== PMK-1 proximity partners in whole Caenorhabditis elegans under osmotic stress ==

PMK-1, the p38 MAP kinase of C. elegans, is activated by a range of environmental stresses. Worms ubiquitously expressing PMK-1 fused to a biotin ligase (eft-3 promoter) were labelled for 24 hours from the third larval stage while under osmotic stress. Streptavidin pull-downs were compared with those from similarly stressed worms expressing the ligase fused to GFP.

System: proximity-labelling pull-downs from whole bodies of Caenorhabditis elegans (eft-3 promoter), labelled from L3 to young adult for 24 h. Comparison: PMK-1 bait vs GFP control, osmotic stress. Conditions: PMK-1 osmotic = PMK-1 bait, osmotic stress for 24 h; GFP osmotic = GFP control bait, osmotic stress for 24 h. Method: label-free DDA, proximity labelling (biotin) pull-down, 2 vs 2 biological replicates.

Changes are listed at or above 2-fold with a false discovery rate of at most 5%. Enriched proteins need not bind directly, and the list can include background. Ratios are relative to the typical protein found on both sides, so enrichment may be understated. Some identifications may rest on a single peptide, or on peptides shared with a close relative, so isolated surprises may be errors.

Of 3161 proteins compared, 41 were enriched.

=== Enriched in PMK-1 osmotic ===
Mitogen-activated protein kinase pmk-1 (pmk-1) [Q17446] [1400-fold]
HAlF transporter (PGP related) (haf-3) [O17895] [39-fold]
SWI/SNF-related matrix-associated actin-dependent regulator of chromatin subfamily A containing DEAD/H box 1 homolog (smrd-1) [G5EDG2] [28-fold]
RING finger protein nhl-1 (nhl-1) [Q03601] [17-fold]
Protein-tyrosine-phosphatase (vhp-1) [A0A2C9C380] [16-fold]
CYCLIN domain-containing protein (ccnk-1) [O17869] [15-fold]
DUF3402 domain-containing protein (farl-11) [A0A1D3PCL0] [13-fold]
Dual specificity mitogen-activated protein kinase kinase sek-1 (sek-1) [G5EDF7] [12-fold]
Cell surface receptor daf-1 (daf-1) [P20792] [12-fold]
Histone H1 (CELE_ZK484.3) [O44895] [12-fold]
Poly(U)-binding-splicing factor rnp-6 (rnp-6) [Q9N3S4] [11-fold]
DUF547 domain-containing protein (CELE_Y45F10A.7) [O62456] [9.5-fold]
Putative ribosomal protein S6 kinase alpha-2 (rskn-2) [Q18846] [9.4-fold]
MAP kinase-activated protein kinase mak-2 (mak-2) [Q965G5] [9-fold]
tRNA (guanine(26)-N(2))-dimethyltransferase (trm-1) [Q23270] [8.9-fold]
PIPK domain-containing protein (ppk-2) [Q9BL73] [8.6-fold]
Myotubularin phosphatase domain-containing protein (CELE_Y48G1C.10) [V6CJW9] [8.5-fold]
RRM domain-containing protein (rnp-8) [O61711] [8.4-fold]
Chromatin modification-related protein MEAF6 (B0025.4) [Q8WQC3] [8.2-fold]
mRNA export factor rae-1 (rae-1) [Q93454] [7.8-fold]
Phosphorylase b kinase regulatory subunit (CELE_Y67D8A.2) [H2L0I5] [7.4-fold]
Calcium/calmodulin-dependent protein kinase type 1 (cmk-1) [Q9TXJ0] [7.1-fold]
FH2 domain-containing protein (CELE_F41G3.3) [A0A6V7QYP1] [7-fold]
Splicing factor 3B subunit 6-like protein (sftb-6) [Q8ITY4] [6.2-fold]
GRIP domain-containing protein (CELE_T23F2.2) [A0A5E4LZM9] [5.9-fold]
Nuclear hormone receptor family member nhr-80 (nhr-80) [Q8ITW8] [5.8-fold]
Uncharacterized protein F10E9.3 (F10E9.3) [P34397] [5.7-fold]
Autophagy-related protein 2 (atg-2) [Q21480] [5.4-fold]
Phosphatidylinositol-3,5-bisphosphate 3-phosphatase mtm-1 (mtm-1) [Q9N589] [5.2-fold]
Endoplasmic reticulum-like protein (CELE_K04F10.3) [O44769] [4.9-fold]
FHA domain-containing protein (CELE_M4.1) [U4PEB6] [4.1-fold]
NEPrilysin metallopeptidase family (nep-18) [O16636] [3.9-fold]
Protein SPT2 homolog (CELE_T05A12.3) [Q9GYK8] [3.8-fold]
SF3b1 domain-containing protein (sftb-1) [G5EEQ8] [3.7-fold]
FGFR1 oncogene partner 2 homolog (C14B1.8) [Q17964] [3.4-fold]
Nuclear pore complex protein Nup98-Nup96 (npp-10) [G5EEH9] [3.3-fold]
PHD-type domain-containing protein (taf-3) [E9P861] [3.2-fold]
tRNA (adenine(58)-N(1))-methyltransferase non-catalytic subunit TRM6 (CELE_ZK858.7) [Q94416] [3.1-fold]
Patatin-like phospholipase domain-containing protein ZK370.4 (ZK370.4) [Q02331] [2.9-fold]
Probable phosphorylase b kinase regulatory subunit alpha (C14B9.8) [P34335] [2.4-fold]
Nup54 domain-containing protein (npp-1) [Q9U3B9] [2.3-fold]

The regulatory circuit of the kinase is prominent: the activator SEK-1, the phosphatase VHP-1 and the downstream kinases MAK-2 and RSKN-2. The RING finger protein NHL-1 and the cyclin CCNK-1 are among the strongest partners in this condition.